**HNRNPA1, Uncharacterized protein, Gallus gallus [Q5ZLB3]**

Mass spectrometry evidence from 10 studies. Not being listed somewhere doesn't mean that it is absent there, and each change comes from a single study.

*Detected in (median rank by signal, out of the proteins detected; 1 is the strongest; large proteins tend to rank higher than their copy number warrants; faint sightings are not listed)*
• chondrogenic micromass culture; rank 85 of 5900 (1 study)
• DT40 cells; rank 200 of 5100 (2 studies, 180 to 210)
• skeletal muscle; rank 120 of 1000 (1 study)
• brain; rank 290 of 6300 (1 study)
• midbrain; rank 340 of 5800 (1 study)
• bursa of Fabricius (Gallus gallus with Reticuloendotheliosis virus); rank 440 of 5600 (1 study)
• liver; rank 710 of 3300 (2 studies, 310 to 1100)
• embryonic fibroblasts; rank 600 of 2300 (1 study)

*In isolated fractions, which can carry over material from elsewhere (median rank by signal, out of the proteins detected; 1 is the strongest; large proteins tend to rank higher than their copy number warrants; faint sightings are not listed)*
• DT40 cells, chromatin; rank 33 of 4200 (1 study)

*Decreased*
• day 15 vs day 1 of chondrogenic culture — chondrogenic micromass cultures from chicken embryonic limb bud chondroprogenitor cells — 2.8-fold (n=3)
• day 6 vs day 1 of chondrogenic culture — chondrogenic micromass cultures from chicken embryonic limb bud chondroprogenitor cells — quantified only in Day 1 (n=3)

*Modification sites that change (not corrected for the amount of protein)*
• S285 phosphorylation (Q5ZLB3): diapause (cold storage at 16 °C for about a week) vs fresh — chicken embryos (blastoderm) — 1.5-fold higher (n=3)
• S285 phosphorylation (Q5ZLB3): 4 h incubation at 37.8 °C vs diapause — chicken embryos (blastoderm) — 1.6-fold lower (n=3)
• S326 phosphorylation (A0A1D5P5G1): cold storage at 16 °C for 1 day vs fresh — chicken embryos (blastoderm) — 1.5-fold lower (n=3)
• S326 phosphorylation (A0A1D5P5G1): diapause (cold storage at 16 °C for about a week) vs fresh — chicken embryos (blastoderm) — 1.8-fold lower (n=3)
• S326 phosphorylation (A0A1D5P5G1): 4 h incubation at 37.8 °C vs diapause — chicken embryos (blastoderm) — 2-fold higher (n=3)
• S6 phosphorylation (Q5ZLB3): 4 h incubation at 37.8 °C vs diapause — chicken embryos (blastoderm) — 1.8-fold higher (n=3)